Caenorhabditis elegans haf-7 – HAlF transporter (PGP related) [Q9U275]

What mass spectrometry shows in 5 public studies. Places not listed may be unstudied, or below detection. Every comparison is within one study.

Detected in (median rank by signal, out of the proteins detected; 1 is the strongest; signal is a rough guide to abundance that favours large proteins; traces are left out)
young adult — rank 3300 of 5400 (1 study)

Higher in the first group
whole L1 larvae of Caenorhabditis elegans (wild type N2) | UV-B (60 mJ/cm2, 6 h) vs mock treatment | 3.7× (n=5)
whole L1 larvae of Caenorhabditis elegans lin-52(n771) mutants | UV-B (60 mJ/cm2, 6 h) vs mock treatment | 4.3× (n=5)
insoluble protein aggregates from Caenorhabditis elegans | day 6 vs day 0, wild type | 3.7× (n=3)
whole adult C. elegans worms | day 15 vs day 1 of adulthood, wild type | 4.2× (n=4)
whole adult Caenorhabditis elegans worms fed E. coli HT115 | adult day 12 vs adult day 2, both control RNAi | 1.7× (n=5)